# THO complex subunit 3 (THOC3), Bos taurus [Q29RH4]

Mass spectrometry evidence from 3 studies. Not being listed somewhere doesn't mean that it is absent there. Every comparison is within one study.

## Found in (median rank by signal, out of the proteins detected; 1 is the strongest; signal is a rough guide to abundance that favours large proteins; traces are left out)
* MDBK cells — #1400 of 3100 (1 study)
* MDBK cells (Bos taurus with Caprine alphaherpesvirus 1) — #1400 of 3100 (1 study)
* granulosa cells — #1700 of 4100 (1 study)
* myoblasts — #2500 of 4800 (1 study)

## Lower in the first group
* primary bovine myoblast lines derived from skeletal muscle and expanded in culture; conventional differentiation medium vs undifferentiated myoblasts in myoblast medium: 1.5-fold (n=2)